== Legumain (Lgmn), Mus musculus (entries 1 to 188 of 376) ==

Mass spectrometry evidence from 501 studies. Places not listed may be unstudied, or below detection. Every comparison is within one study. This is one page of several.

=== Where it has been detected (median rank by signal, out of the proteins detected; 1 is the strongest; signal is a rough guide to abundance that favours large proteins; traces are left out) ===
- kidney (Mus musculus with Mouse kidney parvovirus): rank 180 of 2100 (1 study)
- macrophages: rank 290 of 5500 (2 studies, 170 to 400)
- spinal cord macrophages: rank 380 of 8400 (1 study)
- gonadal white adipocytes: rank 600 of 7600 (1 study)
- RAW264.7 cells: rank 480 of 4900 (5 studies, 380 to 2000)
- J774A.1 cells: rank 550 of 5900 (1 study)
- kidney cortex: rank 350 of 1700 (1 study)
- granulosa cells: rank 520 of 3200 (1 study)
- microglia: rank 720 of 5600 (10 studies, middle half 240 to 1400)
- hepatocytes: rank 790 of 6600 (3 studies, 710 to 4200)
- aortic arch: rank 440 of 1700 (1 study)
- GT1-7 cells: rank 650 of 3700 (1 study)
- cerebrospinal fluid: rank 370 of 1100 (7 studies, 200 to 1100)
- intestine: rank 1000 of 7800 (2 studies, 290 to 1700)
- preosteoclasts: rank 880 of 5600 (1 study)
- dorsal root ganglion: rank 1100 of 7900 (3 studies, 460 to 2100)
- neuroblastoma tumor: rank 1100 of 8200 (2 studies, 750 to 1400)
- embryo: rank 920 of 5700 (1 study)
- bone marrow-derived macrophages (Mus musculus with Mycobacterium avium): rank 590 of 2100 (1 study)
- kidney: rank 910 of 5100 (27 studies, middle half 710 to 1200)
- bone marrow-derived macrophages: rank 860 of 4300 (12 studies, middle half 630 to 990)
- immortalized bone marrow-derived macrophages: rank 870 of 4400 (5 studies, 330 to 1500)
- cultured microglia: rank 1100 of 7000 (1 study)
- NCU10K cells: rank 800 of 3600 (1 study)
- C2C12 myotubes: rank 1000 of 5400 (2 studies, 890 to 1100)
- primary hepatocytes: rank 980 of 4900 (2 studies, 940 to 1000)
- amniotic fluid: rank 330 of 530 (1 study)
- urine: rank 370 of 640 (3 studies, 220 to 400)
- Hoxb8-derived macrophages: rank 1100 of 5100 (2 studies, 800 to 1300)
- podocytes: rank 1400 of 7400 (1 study)
- BV-2 cells: rank 1300 of 6000 (5 studies, 310 to 2900)
- spleen: rank 1400 of 7000 (10 studies, middle half 1200 to 1700)
- paw skin: rank 1400 of 6900 (2 studies, 1300 to 1500)
- ovary: rank 1400 of 6900 (2 studies, 760 to 2000)
- iKras PDAC cells: rank 1200 of 5100 (1 study)
- dorsal root ganglion macrophages: rank 750 of 1900 (1 study)
- bone marrow: rank 1500 of 7600 (2 studies, 1500 to 1600)
- nucleus pulposus: rank 1200 of 4300 (1 study)
- Paneth cells (Mus musculus with Salmonella enterica): rank 1200 of 4600 (1 study)
- IMG microglial cells: rank 1600 of 7700 (2 studies, 1500 to 1700)
- mIMCD-3 cells: rank 1300 of 5100 (2 studies, 520 to 2000)
- liver: rank 1300 of 4800 (86 studies, middle half 960 to 1700)
- Y1 cells: rank 1100 of 3400 (1 study)
- Neuro-2a cells: rank 1500 of 6900 (3 studies, 1100 to 2900)
- KP-1 cells: rank 1100 of 3600 (1 study)
- bone marrow-derived dendritic cells: rank 1000 of 2900 (2 studies)
- skin fibroblasts: rank 1400 of 5400 (1 study)
- intestinal epithelial cells: rank 1600 of 7300 (1 study)
- immortalized macrophages: rank 1100 of 3400 (2 studies, 550 to 1700)
- renal proximal tubule cells: rank 860 of 2000 (1 study)
- epididymal white adipose tissue: rank 1300 of 4800 (5 studies, 210 to 2400)
- cultured hippocampal neurons: rank 1300 of 4400 (1 study)
- MutuDC cells: rank 1600 of 6400 (1 study)
- skin: rank 1500 of 5500 (2 studies, 880 to 2100)
- fibroblasts: rank 1800 of 7900 (1 study)
- cochlea: rank 780 of 1500 (1 study)
- muscle: rank 1200 of 3500 (1 study)
- Paneth cells: rank 1400 of 4600 (1 study)
- lung: rank 1600 of 6300 (15 studies, middle half 1300 to 2600)
- osteoclasts: rank 1200 of 3400 (1 study)
- KPK cells: rank 1300 of 3700 (1 study)
- subcutaneous white adipose tissue: rank 1600 of 6100 (3 studies, 750 to 2100)
- kidney medullary cells: rank 1400 of 4200 (1 study)
- C2C12 cells: rank 1700 of 6100 (2 studies)
- spermatogonia: rank 1700 of 5900 (2 studies, 1500 to 1900)
- cortical cultures: rank 1400 of 4200 (1 study)
- reprogrammed hepatocytes: rank 1400 of 3800 (1 study)
- ileum: rank 1300 of 3600 (2 studies, 730 to 1900)
- cortico-hippocampal neurons: rank 1400 of 3800 (1 study)
- liver sinusoidal endothelial cells: rank 1800 of 6500 (1 study)
- small cell lung cancer cells: rank 1700 of 5700 (1 study)
- calvarial osteoblasts: rank 1600 of 4800 (1 study)
- alveolar macrophages: rank 1400 of 4000 (1 study)
- gonadal adipose tissue: rank 1800 of 6400 (1 study)
- cecum: rank 1500 of 4200 (1 study)
- proximal colon: rank 1800 of 5900 (1 study)
- splenic red pulp macrophages: rank 1900 of 6400 (1 study)
- BMA3.1A7 cells: rank 1800 of 5500 (1 study)
- fetal liver HSPCs: rank 1500 of 3800 (1 study)
- bone marrow-derived dendritic cells (Mus musculus with Murine coronavirus): rank 1200 of 2600 (1 study)
- sciatic nerve: rank 2000 of 6400 (5 studies, 870 to 2600)
- embryonic fibroblasts: rank 2000 of 6400 (21 studies, middle half 1500 to 2700)
- lung fibroblasts: rank 2100 of 7100 (1 study)
- peritoneal exudate cells: rank 1800 of 4700 (1 study)
- muscle stem cells: rank 2000 of 5900 (2 studies, 920 to 3000)
- neural stem cells: rank 2100 of 6500 (2 studies, 820 to 3400)
- forepaw: rank 1500 of 3500 (1 study)
- liver endothelial cells: rank 1700 of 4100 (1 study)
- lineage-negative bone marrow cells: rank 1700 of 4000 (1 study)
- pericytes: rank 1900 of 5000 (1 study)
- thymus: rank 2400 of 7900 (2 studies, 2100 to 2700)
- TtT/GF cells: rank 1200 of 2000 (1 study)
- tibialis anterior muscle: rank 1500 of 3000 (1 study)
- lens fiber cells: rank 1300 of 2300 (1 study)
- thalamus: rank 2500 of 8800 (1 study)
- visceral adipose tissue: rank 2200 of 6300 (2 studies, 2100 to 2200)
- AML12 cells: rank 1700 of 4100 (3 studies, 1700 to 2200)
- pancreatic ductal adenocarcinoma xenograft (Homo sapiens with Mus musculus): rank 1400 of 2800 (1 study)
- circle of Willis: rank 1800 of 4000 (1 study)
- abscess interface (Mus musculus with Staphylococcus aureus): rank 1300 of 2200 (1 study)
- saliva: rank 1500 of 2700 (1 study)
- synovial fluid: rank 1200 of 2000 (1 study)
- sublingual gland: rank 1800 of 3900 (1 study)
- cardiac endothelial cells: rank 1400 of 2100 (1 study)
- right atrium: rank 2200 of 5500 (2 studies, 2200 to 2300)
- back skin: rank 1800 of 3600 (1 study)
- cortex: rank 2500 of 6700 (1 study)
- jejunum: rank 2200 of 5400 (3 studies, 2000 to 2400)
- thoracic aorta: rank 2700 of 7900 (1 study)
- Ba/F3 cells: rank 2300 of 5700 (1 study)
- small intestine: rank 2400 of 6000 (2 studies, 1900 to 2800)
- distal colon: rank 2400 of 6000 (1 study)
- heart: rank 2100 of 4700 (17 studies, middle half 1800 to 2600)
- left atrium: rank 2300 of 5300 (2 studies, 2200 to 2300)
- subcutaneous adipose tissue: rank 2400 of 6200 (2 studies, 1600 to 3300)
- lens: rank 1700 of 3000 (2 studies, 1600 to 1900)
- pancreatic islets: rank 2900 of 8400 (3 studies, 2600 to 4900)
- testis: rank 2400 of 5500 (8 studies, middle half 2200 to 2700)
- tenocytes: rank 2500 of 6200 (1 study)
- diaphragm: rank 2500 of 6100 (1 study)
- colon: rank 1900 of 3400 (9 studies, middle half 1300 to 2600)
- lymph node fibroblastic reticular cells: rank 1700 of 2800 (1 study)
- CGR8 cells: rank 2500 of 6000 (1 study)
- primary myoblasts: rank 2300 of 5000 (2 studies, 1900 to 2700)
- blood plasma: rank 1600 of 2400 (1 study)
- blastocyst: rank 2100 of 4200 (1 study)
- NIH-3T3 cells: rank 2400 of 5300 (2 studies, 1900 to 2800)
- stomach: rank 2900 of 7700 (3 studies, 1900 to 4900)
- right ventricle: rank 2300 of 4900 (3 studies, 2000 to 2500)
- LM3 cells: rank 2500 of 5800 (1 study)
- pancreatic epithelial cells: rank 2500 of 5400 (1 study)
- nucleus accumbens: rank 2500 of 5400 (1 study)
- cortical astrocytes: rank 2100 of 3900 (2 studies, 690 to 3500)
- colon epithelial cells: rank 2300 of 4700 (5 studies, 2000 to 4600)
- skeletal muscle: rank 2500 of 5600 (4 studies, 1800 to 3000)
- pancreas: rank 2900 of 7400 (2 studies, 2500 to 3400)
- left ventricle: rank 2400 of 4900 (4 studies, 2300 to 3300)
- cortical cultures (Mus musculus with Human alphaherpesvirus 1): rank 2200 of 4100 (1 study)
- inhibitory forebrain neurons: rank 2100 of 3800 (1 study)
- submandibular gland: rank 2200 of 3900 (1 study)
- pancreatic cancer cells: rank 2900 of 7100 (1 study)
- quadriceps muscle: rank 2400 of 4700 (2 studies, 1800 to 3000)
- 3T3-L1 adipocytes: rank 1900 of 3000 (1 study)
- large intestine: rank 3000 of 7300 (1 study)
- tendon: rank 1900 of 3000 (2 studies, 1600 to 2200)
- glomerulus: rank 2600 of 5100 (2 studies, 2300 to 2800)
- embryo head: rank 3100 of 7400 (1 study)
- cardiac outflow tract: rank 2800 of 6200 (1 study)
- corpus callosum: rank 2400 of 4500 (1 study)
- spinal cord: rank 2700 of 5400 (2 studies, 2100 to 3200)
- prefrontal cortex: rank 2600 of 5100 (3 studies, 2500 to 3200)
- liver-recruited macrophages: rank 2500 of 4600 (1 study)
- cortical GFP-negative cells: rank 2300 of 3900 (2 studies, 2200 to 2400)
- hepatoma cells: rank 3400 of 8600 (1 study)
- posterior presomitic mesoderm: rank 3200 of 7400 (1 study)
- cortical neurons (Mus musculus with West Nile virus): rank 2600 of 4800 (1 study)
- aorta: rank 2500 of 4400 (3 studies, 1300 to 3000)
- mini-oocytes: rank 2900 of 6000 (1 study)
- B16-F10 cells: rank 3200 of 7400 (1 study)
- brain: rank 2900 of 6000 (19 studies, middle half 2200 to 3700)
- brown adipose tissue: rank 2800 of 5600 (6 studies, 1700 to 4100)
- striatum: rank 3100 of 6500 (3 studies, 3000 to 4400)
- hypothalamus: rank 3300 of 7100 (3 studies, 2000 to 4200)
- peritoneal macrophages: rank 3200 of 6800 (1 study)
- cerebral cortex: rank 3200 of 6900 (4 studies, 2600 to 4100)
- embryonic stem cells: rank 3000 of 6100 (11 studies, middle half 2100 to 3200)
- heart left ventricle: rank 2500 of 4200 (3 studies, 2000 to 2900)
- colon (Mus musculus with Citrobacter rodentium): rank 2700 of 4700 (1 study)
- hippocampus: rank 3200 of 6600 (13 studies, middle half 2800 to 4000)
- lung tumor: rank 2900 of 5000 (2 studies)
- gastruloids: rank 2900 of 5000 (1 study)
- CLU177 cells: rank 2600 of 4100 (1 study)
- pluripotent stem cells: rank 3400 of 7000 (1 study)
- sperm: rank 2800 of 4700 (2 studies, 2800 to 2900)
- spinal cord stem cell cultures: rank 2900 of 4900 (1 study)
- brain endothelial cells: rank 3300 of 6400 (2 studies, 2800 to 3800)
- anterior presomitic mesoderm: rank 3700 of 7500 (1 study)
- kidney tubules: rank 3300 of 6100 (2 studies, 3200 to 3400)
- adipose tissue: rank 3500 of 6500 (1 study)
- lung adenocarcinoma cells: rank 3200 of 5500 (1 study)
- N9 microglia: rank 3600 of 6300 (1 study)
- pelvis: rank 3500 of 6100 (1 study)
- cortical neurons: rank 3600 of 6500 (4 studies, 2100 to 4500)
- cerebellum: rank 3600 of 6300 (4 studies, 2400 to 4500)
- B16 cells: rank 3400 of 5600 (1 study)
- forebrain excitatory neurons: rank 3100 of 4700 (1 study)
- neocortex: rank 3300 of 5100 (1 study)
- embryonic cerebral cortex: rank 3600 of 6200 (2 studies, 2700 to 4600)